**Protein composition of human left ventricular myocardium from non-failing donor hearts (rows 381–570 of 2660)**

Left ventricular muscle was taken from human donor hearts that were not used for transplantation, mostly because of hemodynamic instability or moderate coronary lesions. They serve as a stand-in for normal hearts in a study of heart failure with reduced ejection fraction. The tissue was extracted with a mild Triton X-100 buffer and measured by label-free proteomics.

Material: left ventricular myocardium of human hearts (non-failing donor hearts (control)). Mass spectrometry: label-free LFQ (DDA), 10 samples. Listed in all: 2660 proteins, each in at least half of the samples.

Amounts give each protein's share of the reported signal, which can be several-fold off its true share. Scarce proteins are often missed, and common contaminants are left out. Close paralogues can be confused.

| Rank | Symbol | Protein | Share (%) | Detected in |
| --- | --- | --- | --- | --- |
| 381 | NIBAN1 | Protein Niban 1 | 0.03 | 10/10 |
| 382 | ACTN2 | Alpha-actinin-2 | 0.029 | 10/10 |
| 383 | TUBB2B | Tubulin beta-2B chain | 0.029 | 10/10 |
| 384 | PSMA5 | Proteasome subunit alpha type-5 | 0.029 | 10/10 |
| 385 | NDUFB9 | NADH dehydrogenase [ubiquinone] 1 beta subcomplex subunit 9 | 0.029 | 10/10 |
| 386 | PRKAR2A | cAMP-dependent protein kinase type II-alpha regulatory subunit | 0.029 | 10/10 |
| 387 | PDGFRB | Platelet-derived growth factor receptor beta | 0.029 | 10/10 |
| 388 | LETM1 | Mitochondrial proton/calcium exchanger protein | 0.029 | 10/10 |
| 389 | PPA2 | Inorganic pyrophosphatase 2, mitochondrial | 0.029 | 10/10 |
| 390 | NCEH1 | Neutral cholesterol ester hydrolase 1 | 0.029 | 10/10 |
| 391 | ORM2 | Alpha-1-acid glycoprotein 2 | 0.029 | 10/10 |
| 392 | SLC2A4 | Solute carrier family 2, facilitated glucose transporter member 4 | 0.028 | 10/10 |
| 393 | PMPCA | Mitochondrial-processing peptidase subunit alpha | 0.028 | 10/10 |
| 394 | BCL2L13 | Bcl-2-like protein 13 | 0.028 | 10/10 |
| 395 | TXNRD2 | Thioredoxin reductase 2, mitochondrial | 0.028 | 10/10 |
| 396 | DDT/DDTL | D-dopachrome decarboxylase | 0.028 | 10/10 |
| 397 | ALDH5A1 | Succinate-semialdehyde dehydrogenase, mitochondrial | 0.028 | 10/10 |
| 398 | PPP1CB | Serine/threonine-protein phosphatase PP1-beta catalytic subunit | 0.028 | 10/10 |
| 399 | GSTM2 | Glutathione S-transferase Mu 2 | 0.028 | 10/10 |
| 400 | SGCG | Gamma-sarcoglycan | 0.028 | 10/10 |
| 401 | DUSP3 | Dual specificity protein phosphatase 3 | 0.027 | 10/10 |
| 402 | DCAF8 | DDB1- and CUL4-associated factor 8 | 0.027 | 10/10 |
| 403 | ARHGDIA | Rho GDP-dissociation inhibitor 1 | 0.027 | 10/10 |
| 404 | GLUD1/GLUD2 | Glutamate dehydrogenase 1, mitochondrial | 0.027 | 10/10 |
| 405 | AHNAK | Neuroblast differentiation-associated protein AHNAK | 0.027 | 10/10 |
| 406 | ALDH4A1 | Delta-1-pyrroline-5-carboxylate dehydrogenase, mitochondrial | 0.027 | 10/10 |
| 407 | GLO1 | Lactoylglutathione lyase | 0.026 | 10/10 |
| 408 | IARS2 | Isoleucine--tRNA ligase, mitochondrial | 0.026 | 10/10 |
| 409 | NDUFB3 | NADH dehydrogenase [ubiquinone] 1 beta subcomplex subunit 3 | 0.026 | 10/10 |
| 410 | FIS1 | Mitochondrial fission 1 protein | 0.026 | 10/10 |
| 411 | TPM3 | Tropomyosin alpha-3 chain | 0.026 | 10/10 |
| 412 | IGHG4 | Immunoglobulin heavy constant gamma 4 | 0.026 | 10/10 |
| 413 | CFB | Complement factor B | 0.026 | 10/10 |
| 414 | MT-ND5 | NADH-ubiquinone oxidoreductase chain 5 | 0.026 | 10/10 |
| 415 | PCCA | Propionyl-CoA carboxylase alpha chain, mitochondrial | 0.025 | 10/10 |
| 416 | HSD17B4 | Peroxisomal multifunctional enzyme type 2 | 0.025 | 10/10 |
| 417 | LGALS3BP | Galectin-3-binding protein | 0.025 | 10/10 |
| 418 | NDRG4 | Protein NDRG4 | 0.025 | 10/10 |
| 419 | CLIC1 | Chloride intracellular channel protein 1 | 0.025 | 10/10 |
| 420 | ACOT13 | Acyl-coenzyme A thioesterase 13 | 0.025 | 10/10 |
| 421 | CAST | Calpastatin | 0.025 | 10/10 |
| 422 | MYOM2 | Myomesin-2 | 0.025 | 10/10 |
| 423 | AHSA1 | Activator of 90 kDa heat shock protein ATPase homolog 1 | 0.025 | 10/10 |
| 424 | TUBB | Tubulin beta chain | 0.025 | 10/10 |
| 425 | LDHD | Probable D-lactate dehydrogenase, mitochondrial | 0.025 | 10/10 |
| 426 | TST | Thiosulfate sulfurtransferase | 0.025 | 10/10 |
| 427 | JUP | Junction plakoglobin | 0.025 | 10/10 |
| 428 | GSTM3 | Glutathione S-transferase Mu 3 | 0.024 | 10/10 |
| 429 | MACF1 | Microtubule-actin cross-linking factor 1, isoforms 1/2/3/4/5 | 0.024 | 7/10 |
| 430 | COQ3 | Ubiquinone biosynthesis O-methyltransferase, mitochondrial | 0.024 | 10/10 |
| 431 | EEF1D | Elongation factor 1-delta | 0.024 | 10/10 |
| 432 | CDS2 | Phosphatidate cytidylyltransferase 2 | 0.024 | 10/10 |
| 433 | SERPINB6 | Serpin B6 | 0.024 | 10/10 |
| 434 | EHD4 | EH domain-containing protein 4 | 0.024 | 10/10 |
| 435 | NDUFS7 | NADH dehydrogenase [ubiquinone] iron-sulfur protein 7, mitochondrial | 0.024 | 10/10 |
| 436 | DBT | Lipoamide acyltransferase component of branched-chain alpha-keto acid dehydrogenase complex, mitochondrial | 0.024 | 10/10 |
| 437 | LTA4H | Leukotriene A-4 hydrolase | 0.024 | 10/10 |
| 438 | ARHGAP1 | Rho GTPase-activating protein 1 | 0.024 | 10/10 |
| 439 | TMEM256 | Transmembrane protein 256 | 0.024 | 10/10 |
| 440 | CDH2 | Cadherin-2 | 0.024 | 10/10 |
| 441 | OPA1 | Dynamin-like GTPase OPA1, mitochondrial | 0.024 | 10/10 |
| 442 | MPC1 | Mitochondrial pyruvate carrier 1 | 0.024 | 10/10 |
| 443 | CMBL | Carboxymethylenebutenolidase homolog | 0.024 | 10/10 |
| 444 | SLC25A20 | Mitochondrial carnitine/acylcarnitine carrier protein | 0.023 | 10/10 |
| 445 | TRAP1 | Heat shock protein 75 kDa, mitochondrial | 0.023 | 10/10 |
| 446 | NDUFB11 | NADH dehydrogenase [ubiquinone] 1 beta subcomplex subunit 11, mitochondrial | 0.023 | 10/10 |
| 447 | NDUFS6 | NADH dehydrogenase [ubiquinone] iron-sulfur protein 6, mitochondrial | 0.023 | 10/10 |
| 448 | RAN | GTP-binding nuclear protein Ran | 0.023 | 10/10 |
| 449 | RPN1 | Dolichyl-diphosphooligosaccharide--protein glycosyltransferase subunit 1 | 0.023 | 10/10 |
| 450 | HSPA4 | Heat shock 70 kDa protein 4 | 0.023 | 10/10 |
| 451 | PCYOX1 | Prenylcysteine oxidase 1 | 0.023 | 10/10 |
| 452 | ALDH9A1 | 4-trimethylaminobutyraldehyde dehydrogenase | 0.023 | 10/10 |
| 453 | CPNE3 | Copine-3 | 0.023 | 10/10 |
| 454 | NIT2 | Omega-amidase NIT2 | 0.023 | 10/10 |
| 455 | AHCY | Adenosylhomocysteinase | 0.023 | 10/10 |
| 456 | UQCRQ | Cytochrome b-c1 complex subunit 8 | 0.023 | 10/10 |
| 457 | SERPING1 | Plasma protease C1 inhibitor | 0.023 | 10/10 |
| 458 | NOL3 | Nucleolar protein 3 | 0.023 | 10/10 |
| 459 | ANXA3 | Annexin A3 | 0.023 | 10/10 |
| 460 | AKR7A2 | Aflatoxin B1 aldehyde reductase member 2 | 0.023 | 10/10 |
| 461 | MICOS13 | MICOS complex subunit MIC13 | 0.023 | 10/10 |
| 462 | AGT | Angiotensinogen | 0.023 | 10/10 |
| 463 | SET | Protein SET | 0.022 | 10/10 |
| 464 | LAMB1 | Laminin subunit beta-1 | 0.022 | 10/10 |
| 465 | PDXK | Pyridoxal kinase | 0.022 | 10/10 |
| 466 | PCCB | Propionyl-CoA carboxylase beta chain, mitochondrial | 0.022 | 10/10 |
| 467 | EEF1B2 | Elongation factor 1-beta | 0.022 | 10/10 |
| 468 | RAB6A | Ras-related protein Rab-6A | 0.022 | 10/10 |
| 469 | SPRYD4 | SPRY domain-containing protein 4 | 0.022 | 10/10 |
| 470 | EIF4A1 | Eukaryotic initiation factor 4A-I | 0.022 | 10/10 |
| 471 | TPT1 | Translationally-controlled tumor protein | 0.022 | 10/10 |
| 472 | ILVBL | 2-hydroxyacyl-CoA lyase 2 | 0.022 | 10/10 |
| 473 | LMAN1 | Protein ERGIC-53 | 0.022 | 10/10 |
| 474 | TTN | Titin | 0.022 | 10/10 |
| 475 | FGA | Fibrinogen alpha chain | 0.022 | 10/10 |
| 476 | CTSB | Cathepsin B | 0.022 | 10/10 |
| 477 | AASS | Alpha-aminoadipic semialdehyde synthase, mitochondrial | 0.022 | 10/10 |
| 478 | REXO2 | Oligoribonuclease, mitochondrial | 0.022 | 10/10 |
| 479 | GSR | Glutathione reductase, mitochondrial | 0.022 | 10/10 |
| 480 | AHSG | Alpha-2-HS-glycoprotein | 0.022 | 10/10 |
| 481 | RAB10 | Ras-related protein Rab-10 | 0.022 | 10/10 |
| 482 | PDLIM1 | PDZ and LIM domain protein 1 | 0.022 | 10/10 |
| 483 | NDUFB8 | NADH dehydrogenase [ubiquinone] 1 beta subcomplex subunit 8, mitochondrial | 0.022 | 10/10 |
| 484 | NDUFB4 | NADH dehydrogenase [ubiquinone] 1 beta subcomplex subunit 4 | 0.022 | 10/10 |
| 485 | IMPA1 | Inositol monophosphatase 1 | 0.022 | 10/10 |
| 486 | PCBP2 | Poly(rC)-binding protein 2 | 0.021 | 10/10 |
| 487 | SUOX | Sulfite oxidase, mitochondrial | 0.021 | 10/10 |
| 488 | PSMB2 | Proteasome subunit beta type-2 | 0.021 | 10/10 |
| 489 | ST13/ST13P4/ST13P5 | Hsc70-interacting protein | 0.021 | 10/10 |
| 490 | ADH1C | Alcohol dehydrogenase 1C | 0.021 | 5/10 |
| 491 | GAMT | Guanidinoacetate N-methyltransferase | 0.021 | 10/10 |
| 492 | CHCHD3 | MICOS complex subunit MIC19 | 0.021 | 10/10 |
| 493 | ARHGDIB | Rho GDP-dissociation inhibitor 2 | 0.021 | 10/10 |
| 494 | ACAA1 | 3-ketoacyl-CoA thiolase, peroxisomal | 0.021 | 10/10 |
| 495 | NME2/NME2P1 | Nucleoside diphosphate kinase B | 0.021 | 10/10 |
| 496 | CALU | Calumenin | 0.021 | 10/10 |
| 497 | SPTAN1 | Spectrin alpha chain, non-erythrocytic 1 | 0.02 | 10/10 |
| 498 | PRXL2A | Peroxiredoxin-like 2A | 0.02 | 10/10 |
| 499 | CNDP2 | Cytosolic non-specific dipeptidase | 0.02 | 10/10 |
| 500 | NIPSNAP3B | Protein NipSnap homolog 3B | 0.02 | 10/10 |
| 501 | GNB2 | Guanine nucleotide-binding protein G(I)/G(S)/G(T) subunit beta-2 | 0.02 | 10/10 |
| 502 | LAMB2 | Laminin subunit beta-2 | 0.02 | 10/10 |
| 503 | IGKV3-20 | Immunoglobulin kappa variable 3-20 | 0.02 | 10/10 |
| 504 | EIF4A2 | Eukaryotic initiation factor 4A-II | 0.02 | 10/10 |
| 505 | LRPPRC | Leucine-rich PPR motif-containing protein, mitochondrial | 0.02 | 10/10 |
| 506 | EIF5A/EIF5AL1 | Eukaryotic translation initiation factor 5A-1 | 0.02 | 10/10 |
| 507 | ALAD | Delta-aminolevulinic acid dehydratase | 0.02 | 10/10 |
| 508 | NDUFA3 | NADH dehydrogenase [ubiquinone] 1 alpha subcomplex subunit 3 | 0.02 | 10/10 |
| 509 | PSMD1 | 26S proteasome non-ATPase regulatory subunit 1 | 0.02 | 10/10 |
| 510 | L2HGDH | L-2-hydroxyglutarate dehydrogenase, mitochondrial | 0.02 | 10/10 |
| 511 | BSG | Basigin | 0.02 | 10/10 |
| 512 | NAMPT | Nicotinamide phosphoribosyltransferase | 0.02 | 10/10 |
| 513 | MTCH2 | Mitochondrial carrier homolog 2 | 0.02 | 10/10 |
| 514 | OTUB1 | Ubiquitin thioesterase OTUB1 | 0.02 | 10/10 |
| 515 | TANGO2 | Transport and Golgi organization protein 2 homolog | 0.019 | 10/10 |
| 516 | MAP4 | Microtubule-associated protein 4 | 0.019 | 10/10 |
| 517 | AOC3 | Amine oxidase [copper-containing] 3 | 0.019 | 10/10 |
| 518 | CAPN2 | Calpain-2 catalytic subunit | 0.019 | 10/10 |
| 519 | EEF1G | Elongation factor 1-gamma | 0.019 | 10/10 |
| 520 | HNRNPK | Heterogeneous nuclear ribonucleoprotein K | 0.019 | 10/10 |
| 521 | MPV17 | Mitochondrial inner membrane protein Mpv17 | 0.019 | 10/10 |
| 522 | HAGH | Hydroxyacylglutathione hydrolase, mitochondrial | 0.019 | 10/10 |
| 523 | SPR | Sepiapterin reductase | 0.019 | 10/10 |
| 524 | PARVA | Alpha-parvin | 0.019 | 10/10 |
| 525 | CAP1 | Adenylyl cyclase-associated protein 1 | 0.019 | 10/10 |
| 526 | ISCA2 | Iron-sulfur cluster assembly 2 homolog, mitochondrial | 0.019 | 10/10 |
| 527 | ILK | Scaffold protein ILK | 0.019 | 10/10 |
| 528 | TACO1 | Translational activator of cytochrome c oxidase 1 | 0.019 | 10/10 |
| 529 | RSU1 | Ras suppressor protein 1 | 0.019 | 10/10 |
| 530 | SLMAP | Sarcolemmal membrane-associated protein | 0.019 | 10/10 |
| 531 | GNAI2 | Guanine nucleotide-binding protein G(i) subunit alpha-2 | 0.019 | 10/10 |
| 532 | HMGB1/HMGB1P1 | High mobility group protein B1 | 0.019 | 10/10 |
| 533 | S100A10 | Protein S100-A10 | 0.019 | 10/10 |
| 534 | MYOM1 | Myomesin-1 | 0.019 | 10/10 |
| 535 | CAVIN1 | Caveolae-associated protein 1 | 0.019 | 10/10 |
| 536 | NCAM1 | Neural cell adhesion molecule 1 | 0.019 | 10/10 |
| 537 | APCS | Serum amyloid P-component | 0.018 | 10/10 |
| 538 | EHD1 | EH domain-containing protein 1 | 0.018 | 10/10 |
| 539 | ENO2 | Gamma-enolase | 0.018 | 10/10 |
| 540 | APOO | MICOS complex subunit MIC26 | 0.018 | 10/10 |
| 541 | PDCD6IP | Programmed cell death 6-interacting protein | 0.018 | 10/10 |
| 542 | EPHX1 | Epoxide hydrolase 1 | 0.018 | 10/10 |
| 543 | PLN | Phospholamban | 0.018 | 10/10 |
| 544 | COQ5 | 2-methoxy-6-polyprenyl-1,4-benzoquinol methylase, mitochondrial | 0.018 | 10/10 |
| 545 | NAXE | NAD(P)H-hydrate epimerase | 0.018 | 10/10 |
| 546 | GNB1 | Guanine nucleotide-binding protein G(I)/G(S)/G(T) subunit beta-1 | 0.018 | 10/10 |
| 547 | DDAH2 | Putative hydrolase DDAH2 | 0.018 | 10/10 |
| 548 | SLC27A1 | Long-chain fatty acid transport protein 1 | 0.018 | 10/10 |
| 549 | TOMM70 | Mitochondrial import receptor subunit TOM70 | 0.018 | 10/10 |
| 550 | LAMC1 | Laminin subunit gamma-1 | 0.018 | 10/10 |
| 551 | ACTR1A | Alpha-centractin | 0.018 | 10/10 |
| 552 | PSMC6 | 26S proteasome regulatory subunit 10B | 0.018 | 10/10 |
| 553 | PSMB4 | Proteasome subunit beta type-4 | 0.018 | 10/10 |
| 554 | MIF | Macrophage migration inhibitory factor | 0.017 | 9/10 |
| 555 | ADIPOQ | Adiponectin | 0.017 | 10/10 |
| 556 | MCCC2 | Methylcrotonoyl-CoA carboxylase beta chain, mitochondrial | 0.017 | 10/10 |
| 557 | PSMA7 | Proteasome subunit alpha type-7 | 0.017 | 10/10 |
| 558 | FNDC1 | Fibronectin type III domain-containing protein 1 | 0.017 | 5/10 |
| 559 | ADSS1 | Adenylosuccinate synthetase isozyme 1 | 0.017 | 10/10 |
| 560 | TPM2 | Tropomyosin beta chain | 0.017 | 10/10 |
| 561 | PPA1 | Inorganic pyrophosphatase | 0.017 | 10/10 |
| 562 | CLIC5 | Chloride intracellular channel protein 5 | 0.017 | 10/10 |
| 563 | ARPC1A | Actin-related protein 2/3 complex subunit 1A | 0.017 | 10/10 |
| 564 | CES2 | Cocaine esterase | 0.017 | 10/10 |
| 565 | PDK4 | [Pyruvate dehydrogenase (acetyl-transferring)] kinase isozyme 4, mitochondrial | 0.017 | 10/10 |
| 566 | HNMT | Histamine N-methyltransferase | 0.017 | 9/10 |
| 567 | PSMA6 | Proteasome subunit alpha type-6 | 0.017 | 10/10 |
| 568 | ITIH4 | Inter-alpha-trypsin inhibitor heavy chain H4 | 0.017 | 10/10 |
| 569 | FAHD1 | Oxaloacetate tautomerase FAHD1, mitochondrial | 0.017 | 10/10 |
| 570 | TIMM44 | Mitochondrial import inner membrane translocase subunit TIM44 | 0.017 | 10/10 |